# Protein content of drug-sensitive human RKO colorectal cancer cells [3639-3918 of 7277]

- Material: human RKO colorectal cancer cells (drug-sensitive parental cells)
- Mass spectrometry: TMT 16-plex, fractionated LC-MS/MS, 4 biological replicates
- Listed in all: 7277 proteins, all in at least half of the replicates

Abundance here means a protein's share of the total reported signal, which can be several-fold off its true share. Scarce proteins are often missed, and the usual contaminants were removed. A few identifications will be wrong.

FKBP7 (Peptidyl-prolyl cis-trans isomerase FKBP7): 21 ppm; CRLF3 (Cytokine receptor-like factor 3): 21 ppm; CAP2 (Adenylyl cyclase-associated protein 2): 21 ppm; BPHL (Serine hydrolase BPHL): 21 ppm; KIF22 (Kinesin-like protein KIF22): 21 ppm; CKS2 (Cyclin-dependent kinases regulatory subunit 2): 21 ppm; LRP1 (Prolow-density lipoprotein receptor-related protein 1): 21 ppm; ARID3A (AT-rich interactive domain-containing protein 3A): 21 ppm; ZZEF1 (Zinc finger ZZ-type and EF-hand domain-containing protein 1): 21 ppm; TEX264 (Testis-expressed protein 264): 21 ppm; DNAAF10 (Dynein axonemal assembly factor 10): 21 ppm.
CHMP4C (Charged multivesicular body protein 4c): 21 ppm; DDX55 (ATP-dependent RNA helicase DDX55): 21 ppm; C5orf24 (UPF0461 protein C5orf24): 21 ppm; CARNMT1 (Carnosine N-methyltransferase): 21 ppm; POGLUT2 (Protein O-glucosyltransferase 2): 21 ppm; GEMIN6 (Gem-associated protein 6): 21 ppm; VPS33A (Vacuolar protein sorting-associated protein 33A): 21 ppm; REV3L (DNA polymerase zeta catalytic subunit): 21 ppm; SRCAP (Helicase SRCAP): 21 ppm; JSRP1 (Junctional sarcoplasmic reticulum protein 1): 21 ppm; TRIM72 (Tripartite motif-containing protein 72): 21 ppm.
ZNF462 (Zinc finger protein 462): 21 ppm; TMEM87A (Transmembrane protein 87A): 21 ppm; RPUSD4 (Pseudouridylate synthase RPUSD4, mitochondrial): 20 ppm; NT5C (5'(3')-deoxyribonucleotidase, cytosolic type): 20 ppm; ZC3H13 (Zinc finger CCCH domain-containing protein 13): 20 ppm; FSD1L (FSD1-like protein): 20 ppm; TERF2 (Telomeric repeat-binding factor 2): 20 ppm; WRAP53 (Telomerase Cajal body protein 1): 20 ppm; NDUFS5 (NADH dehydrogenase [ubiquinone] iron-sulfur protein 5): 20 ppm; BANF1 (Barrier-to-autointegration factor): 20 ppm; NUDT15 (Nucleotide triphosphate diphosphatase NUDT15): 20 ppm.
POLRMT (DNA-directed RNA polymerase, mitochondrial): 20 ppm; NSMCE3 (Non-structural maintenance of chromosomes element 3 homolog): 20 ppm; PARP14 (Protein mono-ADP-ribosyltransferase PARP14): 20 ppm; ISCA1 (Iron-sulfur cluster assembly 1 homolog, mitochondrial): 20 ppm; REEP2 (Receptor expression-enhancing protein 2): 20 ppm; LRRC57 (Leucine-rich repeat-containing protein 57): 20 ppm; TMEM68 (DGAT1/2-independent enzyme synthesizing storage lipids): 20 ppm; GM2A (Ganglioside GM2 activator): 20 ppm; ITGAV (Integrin alpha-V): 20 ppm; MTR (Methionine synthase): 20 ppm; ZDHHC13 (Palmitoyltransferase ZDHHC13): 20 ppm.
PFDN5 (Prefoldin subunit 5): 20 ppm; ADA (Adenosine deaminase): 20 ppm; NDE1 (Nuclear distribution protein nudE homolog 1): 20 ppm; PARG (Poly(ADP-ribose) glycohydrolase): 20 ppm; CHMP7 (Charged multivesicular body protein 7): 20 ppm; ERCC5 (DNA excision repair protein ERCC-5): 20 ppm; GALM (Galactose mutarotase): 20 ppm; VPS72 (Vacuolar protein sorting-associated protein 72 homolog): 20 ppm; ACSF2 (Medium-chain acyl-CoA ligase ACSF2, mitochondrial): 20 ppm; MT1X (Metallothionein-1X): 20 ppm; SLX9 (Ribosome biogenesis protein SLX9 homolog): 20 ppm.
DLC1 (Rho GTPase-activating protein 7): 20 ppm; GTF2H3 (General transcription factor IIH subunit 3): 20 ppm; PIK3R1 (Phosphatidylinositol 3-kinase regulatory subunit alpha): 20 ppm; PHYH (Phytanoyl-CoA dioxygenase, peroxisomal): 20 ppm; ACYP1 (Acylphosphatase-1): 20 ppm; PLA2G15 (Lysosomal phospholipase A and acyltransferase): 20 ppm; SLC30A9 (Proton-coupled zinc antiporter SLC30A9, mitochondrial): 20 ppm; TRAPPC2L (Trafficking protein particle complex subunit 2-like protein): 20 ppm; MYO5C (Unconventional myosin-Vc): 20 ppm; PYCR3 (Pyrroline-5-carboxylate reductase 3): 20 ppm; PTPRF (Receptor-type tyrosine-protein phosphatase F): 20 ppm.
NUBP1 (Cytosolic Fe-S cluster assembly factor NUBP1): 20 ppm; BAK1 (Bcl-2 homologous antagonist/killer): 20 ppm; TPRG1L (Tumor protein p63-regulated gene 1-like protein): 20 ppm; ATF2 (Cyclic AMP-dependent transcription factor ATF-2): 20 ppm; RAB3IP (Rab-3A-interacting protein): 20 ppm; PTMS (Parathymosin): 20 ppm; FUCA2 (Plasma alpha-L-fucosidase): 20 ppm; RGL2 (Ral guanine nucleotide dissociation stimulator-like 2): 20 ppm; RIOK2 (Serine/threonine-protein kinase RIO2): 20 ppm; ITCH (E3 ubiquitin-protein ligase Itchy homolog): 20 ppm; AMPD3 (AMP deaminase 3): 20 ppm.
CCNK (Cyclin-K): 20 ppm; ITGA3 (Integrin alpha-3): 20 ppm; PEX3 (Peroxisomal biogenesis factor 3): 20 ppm; MAPKAPK2 (MAP kinase-activated protein kinase 2): 20 ppm; NMNAT1 (Nicotinamide/nicotinic acid mononucleotide adenylyltransferase 1): 20 ppm; CAMSAP2 (Calmodulin-regulated spectrin-associated protein 2): 20 ppm; RBM45 (RNA-binding protein 45): 20 ppm; MRPL34 (Large ribosomal subunit protein bL34m): 20 ppm; COX7A2 (Cytochrome c oxidase subunit 7A2, mitochondrial): 20 ppm; UBE2L6 (Ubiquitin/ISG15-conjugating enzyme E2 L6): 20 ppm; POLG (DNA polymerase subunit gamma-1): 20 ppm.
ZHX1 (Zinc fingers and homeoboxes protein 1): 20 ppm; EHHADH (Peroxisomal bifunctional enzyme): 20 ppm; TBCD (Tubulin-specific chaperone D): 20 ppm; NANP (N-acylneuraminate-9-phosphatase): 20 ppm; DVL2 (Segment polarity protein dishevelled homolog DVL-2): 20 ppm; TCAF1 (TRPM8 channel-associated factor 1): 20 ppm; TSPAN3 (Tetraspanin-3): 20 ppm; KHNYN (Protein KHNYN): 20 ppm; TBP (TATA-box-binding protein): 19 ppm; MAPRE2 (Microtubule-associated protein RP/EB family member 2): 19 ppm; SCARB1 (Scavenger receptor class B member 1): 19 ppm.
PARVA (Alpha-parvin): 19 ppm; UBE2R2 (Ubiquitin-conjugating enzyme E2 R2): 19 ppm; ETFDH (Electron transfer flavoprotein-ubiquinone oxidoreductase, mitochondrial): 19 ppm; GET4 (Golgi to ER traffic protein 4 homolog): 19 ppm; ADAM17 (Disintegrin and metalloproteinase domain-containing protein 17): 19 ppm; POGZ (Pogo transposable element with ZNF domain): 19 ppm; MGRN1 (E3 ubiquitin-protein ligase MGRN1): 19 ppm; SLBP (Histone RNA hairpin-binding protein): 19 ppm; TRIM27 (Zinc finger protein RFP): 19 ppm; GUSB (Beta-glucuronidase): 19 ppm; TTC33 (Tetratricopeptide repeat protein 33): 19 ppm.
DOCK6 (Dedicator of cytokinesis protein 6): 19 ppm; STX5 (Syntaxin-5): 19 ppm; EIPR1 (EARP and GARP complex-interacting protein 1): 19 ppm; MFF (Mitochondrial fission factor): 19 ppm; DCXR (L-xylulose reductase): 19 ppm; NUP43 (Nucleoporin Nup43): 19 ppm; TBC1D10B (TBC1 domain family member 10B): 19 ppm; PCF11 (Pre-mRNA cleavage complex 2 protein Pcf11): 19 ppm; DERA (Deoxyribose-phosphate aldolase): 19 ppm; AGAP3 (Arf-GAP with GTPase, ANK repeat and PH domain-containing protein 3): 19 ppm; SMARCB1 (SWI/SNF-related matrix-associated actin-dependent regulator of chromatin subfamily B member 1): 19 ppm.
MED24 (Mediator of RNA polymerase II transcription subunit 24): 19 ppm; METTL3 (N(6)-adenosine-methyltransferase catalytic subunit METTL3): 19 ppm; VAMP3 (Vesicle-associated membrane protein 3): 19 ppm; MSI2 (RNA-binding protein Musashi homolog 2): 19 ppm; ARHGAP35 (Rho GTPase-activating protein 35): 19 ppm; ATP5IF1 (ATPase inhibitor, mitochondrial): 19 ppm; WDSUB1 (WD repeat, SAM and U-box domain-containing protein 1): 19 ppm; MICAL1 ([F-actin]-monooxygenase MICAL1): 19 ppm; ZNF280C (Zinc finger protein 280C): 19 ppm; SETD2 (Histone-lysine N-methyltransferase SETD2): 19 ppm; ERAP1 (Endoplasmic reticulum aminopeptidase 1): 19 ppm.
ZNF579 (Zinc finger protein 579): 19 ppm; C1orf52 (UPF0690 protein C1orf52): 19 ppm; SH2B3 (SH2B adapter protein 3): 19 ppm; SPATA20 (Spermatogenesis-associated protein 20): 19 ppm; CCDC43 (Coiled-coil domain-containing protein 43): 19 ppm; ZW10 (Centromere/kinetochore protein zw10 homolog): 19 ppm; RABGGTA (Geranylgeranyl transferase type-2 subunit alpha): 19 ppm; CC2D1B (Coiled-coil and C2 domain-containing protein 1B): 19 ppm; KEAP1 (Kelch-like ECH-associated protein 1): 19 ppm; ANAPC1 (Anaphase-promoting complex subunit 1): 19 ppm; PACS1 (Phosphofurin acidic cluster sorting protein 1): 19 ppm.
DDA1 (DET1- and DDB1-associated protein 1): 19 ppm; RMND1 (Required for meiotic nuclear division protein 1 homolog): 19 ppm; TRMT61B (tRNA (adenine(58)-N(1))-methyltransferase, mitochondrial): 19 ppm; DMAP1 (DNA methyltransferase 1-associated protein 1): 19 ppm; UBE2T (Ubiquitin-conjugating enzyme E2 T): 19 ppm; MED6 (Mediator of RNA polymerase II transcription subunit 6): 19 ppm; NFU1 (NFU1 iron-sulfur cluster scaffold homolog, mitochondrial): 19 ppm; CHST14 (Carbohydrate sulfotransferase 14): 19 ppm; TMEM230 (Transmembrane protein 230): 19 ppm; QRSL1 (Glutamyl-tRNA(Gln) amidotransferase subunit A, mitochondrial): 19 ppm; PHF10 (PHD finger protein 10): 19 ppm.
MIEF1 (Mitochondrial dynamics protein MIEF1): 19 ppm; NT5C2 (Cytosolic purine 5'-nucleotidase): 19 ppm; ARFGEF3 (Brefeldin A-inhibited guanine nucleotide-exchange protein 3): 19 ppm; ZMYND11 (Zinc finger MYND domain-containing protein 11): 19 ppm; RRAGC (Ras-related GTP-binding protein C): 19 ppm; CRACD (Capping protein-inhibiting regulator of actin dynamics): 19 ppm; ERGIC2 (Endoplasmic reticulum-Golgi intermediate compartment protein 2): 19 ppm; TSPYL1 (Testis-specific Y-encoded-like protein 1): 19 ppm; NUBP2 (Cytosolic Fe-S cluster assembly factor NUBP2): 19 ppm; ANKRD54 (Ankyrin repeat domain-containing protein 54): 19 ppm; CDK17 (Cyclin-dependent kinase 17): 18 ppm.
NLRX1 (NLR family member X1): 18 ppm; PKN3 (Serine/threonine-protein kinase N3): 18 ppm; MTRR (Methionine synthase reductase): 18 ppm; FAM210A (Protein FAM210A): 18 ppm; IFT81 (Intraflagellar transport protein 81 homolog): 18 ppm; SCD (Stearoyl-CoA desaturase): 18 ppm; POGK (Pogo transposable element with KRAB domain): 18 ppm; RYBP (RING1 and YY1-binding protein): 18 ppm; MTRES1 (Mitochondrial transcription rescue factor 1): 18 ppm; EML3 (Echinoderm microtubule-associated protein-like 3): 18 ppm; EXD2 (Exonuclease 3'-5' domain-containing protein 2): 18 ppm.
ANAPC2 (Anaphase-promoting complex subunit 2): 18 ppm; INTS6 (Integrator complex subunit 6): 18 ppm; KDM5C (Lysine-specific demethylase 5C): 18 ppm; XPO6 (Exportin-6): 18 ppm; FHL3 (Four and a half LIM domains protein 3): 18 ppm; WDR89 (WD repeat-containing protein 89): 18 ppm; CSRP2 (Cysteine and glycine-rich protein 2): 18 ppm; PDCL3 (Phosducin-like protein 3): 18 ppm; GRN (Progranulin): 18 ppm; COMMD2 (COMM domain-containing protein 2): 18 ppm; PEX11B (Peroxisomal membrane protein 11B): 18 ppm.
SPCS3 (Signal peptidase complex subunit 3): 18 ppm; RIOK3 (Serine/threonine-protein kinase RIO3): 18 ppm; PIH1D1 (PIH1 domain-containing protein 1): 18 ppm; CKS1B (Cyclin-dependent kinases regulatory subunit 1): 18 ppm; MGST2 (Microsomal glutathione S-transferase 2): 18 ppm; CCDC9 (Coiled-coil domain-containing protein 9): 18 ppm; RPP25 (Ribonuclease P protein subunit p25): 18 ppm; DPP7 (Dipeptidyl peptidase 2): 18 ppm; SDE2 (Splicing regulator SDE2): 18 ppm; CAPN7 (Calpain-7): 18 ppm; LMF2 (Lipase maturation factor 2): 18 ppm.
PHRF1 (PHD and RING finger domain-containing protein 1): 18 ppm; NDUFAF5 (Arginine-hydroxylase NDUFAF5, mitochondrial): 18 ppm; LSR (Lipolysis-stimulated lipoprotein receptor): 18 ppm; CRYBG3 (Very large A-kinase anchor protein): 18 ppm; IQGAP3 (Ras GTPase-activating-like protein IQGAP3): 18 ppm; ITPRIP (Inositol 1,4,5-trisphosphate receptor-interacting protein): 18 ppm; ARL6IP4 (ADP-ribosylation factor-like protein 6-interacting protein 4): 18 ppm; ACTR5 (Actin-related protein 5): 18 ppm; AAK1 (AP2-associated protein kinase 1): 18 ppm; AAAS (Aladin): 18 ppm; NUF2 (Kinetochore protein Nuf2): 18 ppm.
LAMP2 (Lysosome-associated membrane glycoprotein 2): 18 ppm; BCKDHB (2-oxoisovalerate dehydrogenase subunit beta, mitochondrial): 18 ppm; TBC1D20 (TBC1 domain family member 20): 18 ppm; MRPS21 (Small ribosomal subunit protein bS21m): 18 ppm; FBXO28 (F-box only protein 28): 18 ppm; MACO1 (Macoilin): 18 ppm; NSUN6 (tRNA (cytosine(72)-C(5))-methyltransferase NSUN6): 18 ppm; TTI2 (TELO2-interacting protein 2): 18 ppm; PRPF39 (Pre-mRNA-processing factor 39): 18 ppm; ALG3 (Dol-P-Man:Man(5)GlcNAc(2)-PP-Dol alpha-1,3-mannosyltransferase): 18 ppm; ARHGAP22 (Rho GTPase-activating protein 22): 18 ppm.
CEP97 (Centrosomal protein of 97 kDa): 18 ppm; DPCD (Protein DPCD): 18 ppm; PCTP (Phosphatidylcholine transfer protein): 18 ppm; GCC1 (GRIP and coiled-coil domain-containing protein 1): 18 ppm; PUS7L (Pseudouridylate synthase PUS7L): 18 ppm; DENND4C (DENN domain-containing protein 4C): 18 ppm; SAP30 (Histone deacetylase complex subunit SAP30): 18 ppm; MPHOSPH6 (M-phase phosphoprotein 6): 18 ppm; RXRA (Retinoic acid receptor RXR-alpha): 18 ppm; CDK2AP1 (Cyclin-dependent kinase 2-associated protein 1): 18 ppm; DCAF8 (DDB1- and CUL4-associated factor 8): 18 ppm.
SLC35B2 (Adenosine 3'-phospho 5'-phosphosulfate transporter 1): 18 ppm; RUFY2 (RUN and FYVE domain-containing protein 2): 18 ppm; PAPSS2 (Bifunctional 3'-phosphoadenosine 5'-phosphosulfate synthase 2): 18 ppm; SPAG1 (Sperm-associated antigen 1): 18 ppm; CPVL (Probable serine carboxypeptidase CPVL): 18 ppm; CAMK2D (Calcium/calmodulin-dependent protein kinase type II subunit delta): 18 ppm; PARP4 (Protein mono-ADP-ribosyltransferase PARP4): 18 ppm; CGN (Cingulin): 18 ppm; USP32 (Ubiquitin carboxyl-terminal hydrolase 32): 18 ppm; AKAP1 (A-kinase anchor protein 1, mitochondrial): 18 ppm; ACSL5 (Long-chain-fatty-acid--CoA ligase 5): 18 ppm.
POLR3C (DNA-directed RNA polymerase III subunit RPC3): 18 ppm; MAPK12 (Mitogen-activated protein kinase 12): 17 ppm; ECSIT (Evolutionarily conserved signaling intermediate in Toll pathway, mitochondrial): 17 ppm; GSK3B (Glycogen synthase kinase-3 beta): 17 ppm; POLR2M (DNA-directed RNA polymerase II subunit GRINL1A): 17 ppm; FBXO11 (F-box only protein 11): 17 ppm; SETD1A (Histone-lysine N-methyltransferase SETD1A): 17 ppm; COG6 (Conserved oligomeric Golgi complex subunit 6): 17 ppm; FIS1 (Mitochondrial fission 1 protein): 17 ppm; SPAG5 (Sperm-associated antigen 5): 17 ppm; VPS50 (Syndetin): 17 ppm.
ASAH1 (Acid ceramidase): 17 ppm; ALKBH4 (Alpha-ketoglutarate-dependent dioxygenase alkB homolog 4): 17 ppm; TJP2 (Tight junction protein 2): 17 ppm; PLAUR (Urokinase plasminogen activator surface receptor): 17 ppm; CYB5R4 (Cytochrome b5 reductase 4): 17 ppm; CZIB (CXXC motif containing zinc binding protein): 17 ppm; VPS11 (Vacuolar protein sorting-associated protein 11 homolog): 17 ppm; BUD23 (18S rRNA (guanine-N(7))-methyltransferase): 17 ppm; LIG4 (DNA ligase 4): 17 ppm; SLC20A2 (Sodium-dependent phosphate transporter 2): 17 ppm; IRAK1 (Interleukin-1 receptor-associated kinase 1): 17 ppm.
RANBP9 (Ran-binding protein 9): 17 ppm; TOP3A (DNA topoisomerase 3-alpha): 17 ppm; CD46 (Membrane cofactor protein): 17 ppm; COX15 (Heme A synthase COX15): 17 ppm; RPUSD3 (Mitochondrial mRNA pseudouridine synthase RPUSD3): 17 ppm; CLPTM1L (Lipid scramblase CLPTM1L): 17 ppm; TMEM165 (Putative divalent cation/proton antiporter TMEM165): 17 ppm; SIRT2 (NAD-dependent protein deacetylase sirtuin-2): 17 ppm; EMC8 (ER membrane protein complex subunit 8): 17 ppm; GTPBP1 (GTP-binding protein 1): 17 ppm; TAF4 (Transcription initiation factor TFIID subunit 4): 17 ppm.
DIS3L2 (DIS3-like exonuclease 2): 17 ppm; TDRD3 (Tudor domain-containing protein 3): 17 ppm; APOL2 (Apolipoprotein L2): 17 ppm; VMA22 (Vacuolar ATPase assembly protein VMA22): 17 ppm; NUDT8 (Mitochondrial coenzyme A diphosphatase NUDT8): 17 ppm.